**Cyb5r3 – NADH-cytochrome b5 reductase 3, Mus musculus (entries 1 to 298 of 597)**

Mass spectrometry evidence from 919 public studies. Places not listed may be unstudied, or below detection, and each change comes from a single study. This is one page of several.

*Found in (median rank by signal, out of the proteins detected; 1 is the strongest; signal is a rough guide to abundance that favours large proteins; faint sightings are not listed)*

- liver-recruited macrophages [no. 42 of 4600 (1 study)]
- superior mesenteric artery [no. 31 of 2400 (1 study)]
- lymph node fibroblastic reticular cells [no. 34 of 2800 (1 study)]
- nucleus pulposus [no. 46 of 4300 (1 study)]
- MIN6 cells [no. 54 of 5600 (2 studies, 27 to 81)]
- NCU10K cells [no. 51 of 3600 (1 study)]
- C2C12 myotubes [no. 58 of 3700 (4 studies, 36 to 100)]
- mesangial cells [no. 60 of 3500 (1 study)]
- pericytes [no. 73 of 5000 (1 study)]
- gonadal white adipocytes [no. 94 of 7600 (1 study)]
- GT1-7 cells [no. 67 of 3700 (1 study)]
- pancreatic islets [no. 89 of 5500 (7 studies, 37 to 330)]
- hepatoma cells [no. 110 of 8600 (1 study)]
- intestinal villus [no. 40 of 1000 (1 study)]
- Y1 cells [no. 74 of 3400 (1 study)]
- bEnd.3 cells [no. 94 of 5300 (2 studies, 81 to 110)]
- liver sinusoidal endothelial cells [no. 120 of 6500 (1 study)]
- Neuro-2a cells [no. 110 of 5200 (4 studies, 42 to 160)]
- 3T3-L1 adipocytes [no. 82 of 3000 (1 study)]
- alveolar macrophages [no. 110 of 4000 (1 study)]
- aortic root [no. 88 of 2400 (1 study)]
- calvarial osteoblasts [no. 130 of 4800 (1 study)]
- ear dermis [no. 86 of 2000 (1 study)]
- gonadal adipose tissue [no. 160 of 6400 (1 study)]
- splenic red pulp macrophages [no. 170 of 6400 (1 study)]
- C2C12 cells [no. 160 of 6100 (2 studies, 82 to 240)]
- cerebral microvessels [no. 100 of 2300 (1 study)]
- proximal colon [no. 170 of 5900 (1 study)]
- NIH-3T3 cells [no. 150 of 4600 (8 studies, middle half 86 to 200)]
- fibroblasts [no. 180 of 6400 (2 studies, 160 to 190)]
- hepatocytes [no. 130 of 3600 (6 studies, 44 to 1200)]
- glomeruli [no. 220 of 9700 (1 study)]
- peritoneal macrophages [no. 190 of 6800 (1 study)]
- tenocytes [no. 180 of 6200 (1 study)]
- distal colon [no. 180 of 6000 (1 study)]
- lung endothelial cells [no. 72 of 900 (1 study)]
- cortical cultures (Mus musculus with Human alphaherpesvirus 1) [no. 160 of 4100 (1 study)]
- back skin dermis [no. 110 of 1900 (1 study)]
- gonadal white adipose tissue [no. 81 of 1000 (1 study)]
- reprogrammed hepatocytes [no. 160 of 3800 (1 study)]
- dorsal root ganglion [no. 220 of 7900 (3 studies, 200 to 320)]
- lung [no. 190 of 5000 (22 studies, middle half 120 to 340)]
- EpH4 cells [no. 120 of 1800 (1 study)]
- sciatic nerve [no. 210 of 5500 (6 studies, 97 to 960)]
- brain endothelial cells [no. 160 of 3100 (7 studies, 80 to 650)]
- lung fibroblasts [no. 240 of 7100 (1 study)]
- cortical cultures [no. 180 of 4200 (1 study)]
- cultured microglia [no. 240 of 7000 (1 study)]
- stomach [no. 250 of 7700 (3 studies, 66 to 460)]
- cortico-hippocampal neurons [no. 180 of 3800 (1 study)]
- primary hepatocytes [no. 200 of 4900 (2 studies, 190 to 210)]
- MEF cells [no. 210 of 5100 (1 study)]
- intestinal smooth muscle [no. 91 of 960 (1 study)]
- epididymal white adipose tissue [no. 200 of 4800 (5 studies, 71 to 340)]
- trachea [no. 110 of 1300 (1 study)]
- aortic arch [no. 120 of 1700 (3 studies, 100 to 150)]
- paw skin [no. 250 of 6900 (2 studies, 230 to 270)]
- embryonic fibroblasts [no. 210 of 4800 (26 studies, middle half 120 to 390)]
- kidney tubules [no. 240 of 6100 (2 studies, 230 to 240)]
- liver [no. 200 of 4500 (96 studies, middle half 160 to 360)]
- cortical astrocytes [no. 190 of 3900 (2 studies, 160 to 230)]
- ovary [no. 260 of 6900 (2 studies, 200 to 320)]
- glomerular endothelial cells [no. 200 of 4000 (1 study)]
- small intestine [no. 230 of 5200 (3 studies, 190 to 260)]
- pancreatic cancer organoids [no. 240 of 5100 (1 study)]
- thoracic aorta [no. 220 of 4400 (2 studies, 130 to 300)]
- circle of Willis [no. 210 of 4000 (1 study)]
- heart endothelial cells [no. 97 of 820 (1 study)]
- skeletal muscle endothelial cells [no. 98 of 810 (1 study)]
- large intestine [no. 300 of 7300 (1 study)]
- NSC-34 cells [no. 280 of 6300 (1 study)]
- podocytes [no. 260 of 5500 (2 studies, 110 to 410)]
- liver endothelial cells [no. 230 of 4100 (1 study)]
- small mesenteric artery [no. 120 of 1100 (1 study)]
- lung adenocarcinoma cells [no. 280 of 5500 (1 study)]
- aorta [no. 200 of 2800 (6 studies, 120 to 320)]
- macrophages [no. 290 of 5500 (2 studies, 200 to 380)]
- cancer-associated fibroblasts [no. 290 of 5500 (1 study)]
- lung tumor [no. 280 of 5000 (2 studies, 270 to 300)]
- pancreatic cancer cells [no. 340 of 7100 (1 study)]
- subcutaneous white adipose tissue [no. 320 of 6100 (3 studies, 190 to 380)]
- marginal zone B cells [no. 300 of 4900 (1 study)]
- splenic marginal zone B cells [no. 300 of 4900 (1 study)]
- glomerulus [no. 280 of 4200 (5 studies, 240 to 420)]
- primary neurons [no. 310 of 5000 (2 studies, 270 to 350)]
- MII oocytes [no. 320 of 5200 (3 studies, 240 to 480)]
- spinal cord macrophages [no. 400 of 8400 (1 study)]
- kidney (Mus musculus with Mouse kidney parvovirus) [no. 200 of 2100 (1 study)]
- bone marrow-derived dendritic cells [no. 240 of 2900 (2 studies, 190 to 290)]
- kidney glomerulus [no. 420 of 8800 (1 study)]
- embryonic cerebral cortex [no. 360 of 6200 (2 studies, 270 to 440)]
- gastric epithelial cells [no. 300 of 4400 (1 study)]
- adipose tissue [no. 370 of 6500 (1 study)]
- muscle stem cells [no. 350 of 5900 (2 studies, 260 to 450)]
- late 2-cell embryo [no. 340 of 5200 (2 studies, 300 to 380)]
- intestine [no. 360 of 6000 (4 studies, 210 to 1500)]
- MutuDC cells [no. 380 of 6400 (1 study)]
- hippocampal neurons [no. 410 of 7300 (2 studies, 180 to 640)]
- mixed forebrain culture [no. 280 of 3300 (1 study)]
- primary myoblasts [no. 350 of 5000 (2 studies, 290 to 410)]
- late 1-cell embryo [no. 360 of 5200 (2 studies, 330 to 380)]
- Hoxb8-derived macrophages [no. 350 of 5100 (2 studies, 280 to 420)]
- CGR8 cells [no. 380 of 6000 (1 study)]
- intestinal juice [no. 95 of 360 (1 study)]
- CLU177 cells [no. 320 of 4100 (1 study)]
- pancreas [no. 350 of 4800 (4 studies, 130 to 660)]
- bone marrow-derived macrophages [no. 300 of 3600 (13 studies, middle half 260 to 600)]
- pulmonary artery smooth muscle cells [no. 240 of 2200 (1 study)]
- oocytes and preimplantation embryos [no. 260 of 2600 (1 study)]
- gastruloids [no. 370 of 5000 (1 study)]
- tendon [no. 290 of 3000 (2 studies, 250 to 320)]
- jejunum [no. 360 of 4500 (4 studies, 210 to 490)]
- small intestine epithelium [no. 350 of 4200 (2 studies, 320 to 380)]
- middle cerebral artery [no. 180 of 1100 (1 study)]
- 2-cell embryo [no. 230 of 1800 (2 studies, 200 to 260)]
- forepaw [no. 320 of 3500 (1 study)]
- colon epithelium (Mus musculus with Citrobacter rodentium) [no. 440 of 6300 (1 study)]
- germinal vesicle oocytes [no. 340 of 3800 (2 studies, 290 to 380)]
- intestinal organoids [no. 370 of 4600 (3 studies, 320 to 540)]
- B16-F10 cells [no. 480 of 7400 (1 study)]
- bone marrow-derived macrophages (Mus musculus with Mycobacterium avium) [no. 260 of 2100 (1 study)]
- CT26 cells [no. 260 of 2100 (1 study)]
- thymus [no. 510 of 7900 (2 studies, 500 to 530)]
- small cell lung cancer cells [no. 440 of 5700 (1 study)]
- peritoneal mast cells [no. 400 of 4700 (1 study)]
- bone marrow-derived dendritic cells (Mus musculus with Murine coronavirus) [no. 300 of 2600 (1 study)]
- carotid artery [no. 100 of 300 (1 study)]
- oocytes [no. 270 of 2000 (8 studies, middle half 230 to 300)]
- suprachiasmatic nucleus [no. 230 of 1500 (1 study)]
- intestinal crypt (Paneth cell-enriched) [no. 190 of 1000 (1 study)]
- hippocampal slice culture [no. 250 of 1800 (1 study)]
- AML12 cells [no. 390 of 4100 (3 studies, 320 to 460)]
- testis [no. 420 of 4800 (10 studies, middle half 270 to 500)]
- spleen B cells [no. 470 of 5900 (2 studies, 410 to 530)]
- intestinal epithelial cells [no. 520 of 7300 (1 study)]
- 1-cell embryo [no. 280 of 2000 (2 studies, 260 to 290)]
- cortical neurons [no. 430 of 4900 (9 studies, middle half 340 to 480)]
- preosteoclasts [no. 460 of 5600 (1 study)]
- KPK cells [no. 370 of 3700 (1 study)]
- skin [no. 320 of 2600 (4 studies, 220 to 550)]
- colon (Mus musculus with Citrobacter rodentium) [no. 430 of 4700 (1 study)]
- BV-2 cells [no. 480 of 6000 (5 studies, 210 to 600)]
- ileum [no. 250 of 1600 (3 studies, 170 to 440)]
- metaphase II oocytes [no. 260 of 1600 (1 study)]
- spermatocytes [no. 530 of 7000 (1 study)]
- E0771 cells [no. 500 of 6000 (1 study)]
- back skin [no. 390 of 3600 (1 study)]
- skin fibroblasts [no. 480 of 5400 (1 study)]
- prostate [no. 370 of 3100 (2 studies, 360 to 380)]
- hematopoietic progenitor cells [no. 550 of 6600 (1 study)]
- J774A.1 cells [no. 520 of 5900 (1 study)]
- Pfa1 cells [no. 430 of 4100 (1 study)]
- LM3 cells [no. 510 of 5800 (1 study)]
- right atrium [no. 500 of 5500 (2 studies, 460 to 540)]
- hematopoietic stem cells [no. 480 of 4900 (2 studies, 230 to 720)]
- full-grown oocytes [no. 390 of 3200 (2 studies, 290 to 480)]
- peritoneal exudate cells [no. 470 of 4700 (1 study)]
- cortical thymic epithelial cells [no. 370 of 2900 (1 study)]
- 4-cell embryo [no. 280 of 1700 (4 studies, 190 to 520)]
- pancreatic epithelial cells [no. 510 of 5400 (1 study)]
- colon [no. 410 of 3300 (12 studies, middle half 320 to 470)]
- MPC3 cells [no. 360 of 2500 (1 study)]
- granulosa cells [no. 400 of 3200 (1 study)]
- IMG microglial cells [no. 630 of 7700 (2 studies, 440 to 820)]
- alveolar type 2 cells [no. 440 of 3700 (1 study)]
- pancreatic ductal adenocarcinoma xenograft (Homo sapiens with Mus musculus) [no. 380 of 2800 (1 study)]
- kidney [no. 510 of 4800 (28 studies, middle half 410 to 630)]
- B16 cells [no. 550 of 5600 (1 study)]
- colon epithelial cells [no. 510 of 4700 (5 studies, 230 to 580)]
- astrocytes [no. 620 of 6800 (2 studies, 300 to 930)]
- LLC cells [no. 550 of 5500 (1 study)]
- 8-cell embryo [no. 330 of 1900 (4 studies, 260 to 510)]
- MC3T3 cells [no. 160 of 480 (1 study)]
- sperm [no. 490 of 4200 (3 studies, 410 to 680)]
- cardiac endothelial cells [no. 350 of 2100 (1 study)]
- mIMCD-3 cells [no. 540 of 5100 (2 studies, 370 to 710)]
- lacrimal gland [no. 290 of 1500 (1 study)]
- left atrium [no. 550 of 5300 (2 studies, 550 to 560)]
- Paneth cells [no. 520 of 4600 (1 study)]
- subcutaneous adipose tissue [no. 600 of 6200 (2 studies, 96 to 1100)]
- cecum [no. 500 of 4200 (1 study)]
- Hepa 1-6 cells [no. 600 of 6100 (2 studies, 560 to 650)]
- Pfa1 embryonic fibroblasts [no. 340 of 1900 (1 study)]
- spinal cord neural stem cells [no. 570 of 5400 (1 study)]
- KP-1 cells [no. 470 of 3600 (1 study)]
- forearm bone [no. 620 of 6400 (1 study)]
- visceral adipose tissue [no. 620 of 6300 (2 studies, 96 to 1100)]
- spinal cord stem cell cultures [no. 560 of 4900 (1 study)]
- pelvis [no. 620 of 6100 (1 study)]
- RAW264.7 cells (Mus musculus with Streptococcus suis) [no. 420 of 2800 (1 study)]
- bone marrow [no. 540 of 4400 (4 studies, 170 to 850)]
- femur [no. 640 of 6200 (1 study)]
- Paneth cells (Mus musculus with Salmonella enterica) [no. 550 of 4600 (1 study)]
- brown adipose tissue [no. 500 of 3800 (12 studies, middle half 330 to 610)]
- embryo [no. 610 of 5400 (2 studies, 280 to 930)]
- flexor digitorum brevis muscle [no. 340 of 1700 (1 study)]
- cortical neurons (Mus musculus with West Nile virus) [no. 580 of 4800 (1 study)]
- TtT/GF cells [no. 370 of 2000 (1 study)]
- microglia [no. 630 of 5600 (10 studies, middle half 470 to 760)]
- hippocampal graft (Homo sapiens with Mus musculus) [no. 740 of 7600 (1 study)]
- muscle-tendon junction [no. 500 of 3400 (1 study)]
- blastocyst [no. 550 of 4200 (5 studies, 510 to 1100)]
- spleen [no. 670 of 6100 (13 studies, middle half 460 to 720)]
- RAW264.7 cells [no. 600 of 4900 (5 studies, 510 to 880)]
- cortical GFP-negative cells [no. 540 of 3900 (2 studies, 520 to 570)]
- osteoclasts [no. 510 of 3400 (1 study)]
- mini-oocytes [no. 690 of 6000 (1 study)]
- diaphragm [no. 710 of 6100 (1 study)]
- immortalized macrophages [no. 540 of 3400 (2 studies, 350 to 720)]
- prefrontal cortex [no. 690 of 5600 (4 studies, 500 to 1600)]
- lineage-negative bone marrow cells [no. 590 of 4000 (1 study)]
- lung tumor-derived cells [no. 400 of 1800 (1 study)]
- right ventricle [no. 650 of 4800 (4 studies, 440 to 850)]
- soleus muscle [no. 610 of 4200 (7 studies, 380 to 700)]
- cultured hippocampal neurons [no. 630 of 4400 (1 study)]
- activated B cells [no. 840 of 7800 (2 studies, 720 to 970)]
- calvaria [no. 650 of 4600 (1 study)]
- lens [no. 540 of 3100 (2 studies, 500 to 580)]
- left ventricle [no. 680 of 4700 (6 studies, 430 to 820)]
- extensor digitorum longus muscle [no. 580 of 3400 (2 studies, 500 to 650)]
- embryonic stem cells [no. 700 of 4900 (26 studies, middle half 540 to 840)]
- T cells [no. 780 of 6100 (3 studies, 590 to 1200)]
- colon enterocytes [no. 390 of 1500 (1 study)]
- mammary xenograft tumor (Homo sapiens with Mus musculus) [no. 910 of 8100 (1 study)]
- cortical projection neurons [no. 390 of 1400 (1 study)]
- lymph node T cells [no. 860 of 7000 (1 study)]
- morula [no. 510 of 2400 (4 studies, 420 to 1300)]
- brainstem [no. 730 of 5000 (2 studies, 720 to 750)]
- neural stem cells [no. 620 of 3600 (4 studies, 500 to 870)]
- head [no. 790 of 5800 (1 study)]
- anterior presomitic mesoderm [no. 900 of 7500 (1 study)]
- cornea [no. 340 of 1000 (2 studies, 260 to 410)]
- cardiac outflow tract [no. 840 of 6200 (1 study)]
- round spermatids [no. 840 of 6100 (2 studies, 770 to 900)]
- natural killer cells [no. 720 of 4600 (2 studies, 640 to 810)]
- reticulocytes [no. 480 of 2000 (1 study)]
- tail tendon [no. 530 of 2300 (1 study)]
- striatum [no. 800 of 5100 (9 studies, middle half 660 to 880)]
- heart [no. 670 of 3600 (33 studies, middle half 550 to 810)]
- neural progenitor cells [no. 710 of 4000 (2 studies)]
- heart left ventricle [no. 570 of 2500 (8 studies, middle half 500 to 920)]
- hypothalamus [no. 710 of 3900 (9 studies, middle half 640 to 890)]
- rectus femoris muscle [no. 590 of 2700 (1 study)]
- tibialis anterior muscle [no. 570 of 2500 (2 studies, 560 to 580)]
- colon absorptive progenitor cells [no. 460 of 1600 (1 study)]
- fetal liver HSPCs [no. 710 of 3800 (1 study)]
- hippocampal CA pyramidal cell layer [no. 720 of 3800 (1 study)]
- neuroblastoma tumor [no. 1100 of 8200 (2 studies, 710 to 1400)]
- forebrain [no. 800 of 4700 (2 studies, 440 to 1200)]
- somites [no. 1000 of 7500 (1 study)]
- dorsal root ganglion macrophages [no. 510 of 1900 (1 study)]
- brain [no. 810 of 4700 (44 studies, middle half 660 to 1200)]
- iKras PDAC cells [no. 850 of 5100 (1 study)]
- N9 microglia [no. 950 of 6300 (1 study)]
- lung neutrophils [no. 760 of 4000 (2 studies, 490 to 1000)]
- submandibular gland [no. 740 of 3900 (1 study)]
- forebrain excitatory neurons [no. 820 of 4700 (1 study)]
- embryo head [no. 1000 of 7400 (1 study)]
- kidney medullary cells [no. 780 of 4200 (1 study)]
- retinal progenitor cells [no. 840 of 4700 (1 study)]
- medial prefrontal cortex [no. 600 of 2400 (1 study)]
- ML-1 cells [no. 1000 of 7000 (1 study)]
- posterior presomitic mesoderm [no. 1100 of 7400 (1 study)]
- neocortex [no. 890 of 5100 (1 study)]
- cerebellum [no. 740 of 3600 (11 studies, middle half 670 to 960)]
- heart infarct border zone [no. 680 of 2900 (1 study)]
- spinal cord [no. 720 of 3300 (6 studies, 440 to 1300)]
- RIL-175 cells [no. 550 of 1900 (1 study)]
- sublingual gland [no. 800 of 3900 (1 study)]
- cerebral cortex [no. 880 of 4500 (15 studies, middle half 690 to 1100)]
- MH22a cells [no. 1000 of 6300 (1 study)]
- kidney cortex [no. 540 of 1700 (2 studies, 320 to 760)]
- C2C12 myoblasts [no. 550 of 1700 (1 study)]
- hippocampus [no. 860 of 4200 (44 studies, middle half 670 to 1100)]
- olfactory bulb [no. 800 of 3600 (3 studies, 790 to 1300)]
- pluripotent stem cells [no. 1100 of 7000 (1 study)]
- thalamus [no. 960 of 5200 (2 studies, 880 to 1000)]
- colon secretory progenitor cells [no. 450 of 1100 (1 study)]
- cortex [no. 670 of 2500 (5 studies, 260 to 880)]
- AML cells [no. 1000 of 5600 (1 study)]
- gastrocnemius muscle [no. 800 of 3400 (5 studies, 360 to 910)]
- γδT17 cells [no. 1100 of 6100 (1 study)]
- colon crypt stem cells [no. 550 of 1600 (1 study)]
- monocytic MDSCs [no. 600 of 1900 (1 study)]
- corpus callosum [no. 990 of 5100 (2 studies, 880 to 1100)]
- dentate gyrus [no. 960 of 4700 (1 study)]
- frontal cortex [no. 920 of 4200 (3 studies, 830 to 2100)]
- ileum (Mus musculus with Schistosoma mansoni) [no. 470 of 1100 (1 study)]
- skeletal muscle [no. 820 of 3200 (14 studies, middle half 620 to 890)]
- cornea (Mus musculus with Homo sapiens) [no. 420 of 830 (1 study)]
- muscle [no. 860 of 3500 (2 studies, 860 to 870)]
- mast cells [no. 1200 of 6600 (1 study)]
- CD4+ T cells [no. 1200 of 6100 (9 studies, middle half 1000 to 1300)]
- triceps brachii muscle [no. 670 of 2000 (1 study)]
- CD8+ T cells [no. 1200 of 6500 (14 studies, middle half 1000 to 1500)]
- B cells [no. 1200 of 6000 (3 studies, 780 to 3500)]
- intestinal dendritic cells [no. 360 of 580 (1 study)]
- cardiomyocytes [no. 660 of 1800 (3 studies, 620 to 980)]